# Zea mays 60S ribosomal protein L7a (LOC100282418)

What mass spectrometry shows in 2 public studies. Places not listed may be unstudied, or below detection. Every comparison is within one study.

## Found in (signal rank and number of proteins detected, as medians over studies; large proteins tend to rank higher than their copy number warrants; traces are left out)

• leaf; rank 700 of 1700 (1 study)
• embryo; rank 840 of 1700 (1 study)

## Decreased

• water stress vs well-watered [leaves of drought-sensitive popcorn inbred line L61 (Zea mays var. everta)]: 6.1-fold (n=3)